== rrp5 rRNA biogenesis protein rrp5 in Schizosaccharomyces pombe [O74835] ==

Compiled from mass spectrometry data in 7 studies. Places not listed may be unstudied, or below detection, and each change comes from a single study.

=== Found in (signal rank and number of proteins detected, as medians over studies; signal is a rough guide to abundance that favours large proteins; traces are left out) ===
  cultured cells  rank 540 of 2400 (4 studies, 390 to 960)

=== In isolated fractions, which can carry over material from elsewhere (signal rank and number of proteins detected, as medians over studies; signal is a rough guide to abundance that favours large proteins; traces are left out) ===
  cultured cells, culture medium  rank 600 of 2800 (1 study)

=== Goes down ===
  phosphate-free medium for 4 h vs before starvation [Schizosaccharomyces pombe whole-cell lysates]: 1.5-fold
  phosphate-free medium for 8 h vs before starvation [Schizosaccharomyces pombe whole-cell lysates]: 2.1-fold
  phosphate-free medium for 12 h vs before starvation [Schizosaccharomyces pombe whole-cell lysates]: 2.3-fold
  phosphate-free medium for 24 h vs before starvation [Schizosaccharomyces pombe whole-cell lysates]: 2.5-fold
  phosphate starvation for 12 h vs phosphate-replete medium [culture medium of Schizosaccharomyces pombe cells grown in defined synthetic medium for 12 h]: 1.9-fold (n=3)

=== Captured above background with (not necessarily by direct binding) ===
  Hap2-GFP pull-down vs untagged control [anti-GFP pull-downs from fission yeast cells]: 6-fold (n=3)